**Human left ventricular myocardium in heart failure without right ventricular dysfunction versus non-failing donor hearts**

Left ventricular muscle from men with advanced heart failure with reduced ejection fraction and preserved right ventricular function, taken at heart transplantation, was compared with tissue from unused donor hearts. The donors had no heart failure, but their hearts were declined for hemodynamic instability or moderate coronary lesions.

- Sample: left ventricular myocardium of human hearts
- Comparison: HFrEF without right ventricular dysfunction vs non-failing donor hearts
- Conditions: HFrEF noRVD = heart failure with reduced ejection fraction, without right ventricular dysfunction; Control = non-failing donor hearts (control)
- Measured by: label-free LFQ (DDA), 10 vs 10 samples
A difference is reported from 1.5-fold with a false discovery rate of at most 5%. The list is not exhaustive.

Of 2814 proteins tested, 48 were higher and 27 lower in “HFrEF noRVD” than in “Control”.

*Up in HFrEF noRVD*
symbol	protein	fold
MYH11	Myosin-11	28×
APOA4	Apolipoprotein A-IV	7.6×
ANKRD1	Ankyrin repeat domain-containing protein 1	7.3×
CRYAB	Alpha-crystallin B chain	5.8×
MYH9	Myosin-9	4.7×
CLTB	Clathrin light chain B	4.5×
PGLYRP2	N-acetylmuramoyl-L-alanine amidase	4.4×
VIM	Vimentin	4.4×
PLG	Plasminogen	4.3×
TUBB6	Tubulin beta-6 chain	4.3×
CRIP2	Cysteine-rich protein 2	3.7×
PDLIM3	PDZ and LIM domain protein 3	3.6×
SLIRP	SRA stem-loop-interacting RNA-binding protein, mitochondrial	3.5×
RRBP1	Ribosome-binding protein 1	3.5×
MFAP4	Microfibril-associated glycoprotein 4	3.2×
MYL9	Myosin regulatory light polypeptide 9	3.2×
TUBB8	Tubulin beta-8 chain	3.1×
CLEC3B	Tetranectin	3×
TGFB1I1	Transforming growth factor beta-1-induced transcript 1 protein	2.8×
HSPB1	Heat shock protein beta-1	2.7×
TAGLN	Transgelin	2.7×
EMD	Emerin	2.6×
TUBB	Tubulin beta chain	2.5×
MYL6	Myosin light polypeptide 6	2.5×
CNN3	Calponin-3	2.4×
TUFM	Elongation factor Tu, mitochondrial	2.3×
LDHD	Probable D-lactate dehydrogenase, mitochondrial	2.3×
MARCKS	Myristoylated alanine-rich C-kinase substrate	2.2×
SF1	Splicing factor 1	2.2×
CSRP1	Cysteine and glycine-rich protein 1	2.2×
CAVIN2	Caveolae-associated protein 2	2.2×
HNRNPM	Heterogeneous nuclear ribonucleoprotein M	2.2×
TUBA1A	Tubulin alpha-1A chain	2.1×
ALB	Albumin	2.1×
SERPINF1	Pigment epithelium-derived factor	2.1×
TTR	Transthyretin	2×
TUBA8	Tubulin alpha-8 chain	2×
TUBA4A	Tubulin alpha-4A chain	2×
TUBB4B	Tubulin beta-4B chain	1.9×
TNS1	Tensin-1	1.9×
TCEAL3/TCEAL5	Transcription elongation factor A protein-like 3	1.8×
HDHD5	Haloacid dehalogenase-like hydrolase domain-containing 5	1.8×
AHSG	Alpha-2-HS-glycoprotein	1.7×
EHD2	EH domain-containing protein 2	1.7×
DNAJA2	DnaJ homolog subfamily A member 2	1.7×
HSPA12A	Heat shock 70 kDa protein 12A	1.7×
EPB41L2	Band 4.1-like protein 2	1.6×
NUBPL	Iron-sulfur cluster transfer protein NUBPL	1.6×

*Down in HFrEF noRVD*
symbol	description	fold
NDRG3	Protein NDRG3	11×
CRP	C-reactive protein	9.5×
SAA1	Serum amyloid A-1 protein	7.8×
LAMB1	Laminin subunit beta-1	3.9×
PLTP	Phospholipid transfer protein	3.7×
LAMA2	Laminin subunit alpha-2	3.6×
LBP	Lipopolysaccharide-binding protein	3.3×
MMRN2	Multimerin-2	2.8×
NID1	Nidogen-1	2.7×
LAMC1	Laminin subunit gamma-1	2.5×
GPNMB	Transmembrane glycoprotein NMB	2.2×
LMAN2L	VIP36-like protein	2.1×
CES2	Cocaine esterase	2×
NID2	Nidogen-2	1.9×
ENO3	Beta-enolase	1.8×
LGALS1	Galectin-1	1.8×
DAG1	Dystroglycan 1	1.7×
HSPA1B/HSPA1A	Heat shock 70 kDa protein 1B	1.7×
HADHA	Trifunctional enzyme subunit alpha, mitochondrial	1.7×
ACSL1	Long-chain-fatty-acid--CoA ligase 1	1.6×
FABP3	Fatty acid-binding protein, heart	1.6×
SNTA1	Alpha-1-syntrophin	1.6×
NDUFA11	NADH dehydrogenase [ubiquinone] 1 alpha subcomplex subunit 11	1.6×
SGCB	Beta-sarcoglycan	1.6×
DAD1	Dolichyl-diphosphooligosaccharide--protein glycosyltransferase subunit DAD1	1.6×
NCEH1	Neutral cholesterol ester hydrolase 1	1.5×
HSDL1	Inactive hydroxysteroid dehydrogenase-like protein 1	1.5×

In failing tissue, smooth-muscle myosin MYH11 (28-fold), the stress-responsive ANKRD1 and alpha-crystallin B, vimentin and tubulins are higher, which fits cytoskeletal and fibrotic remodelling. Lower laminin and nidogen reflect the basement membrane. C-reactive protein, serum amyloid A and LBP are higher in donor tissue, most likely from the acute-phase response of brain-dead donors rather than any effect of heart failure.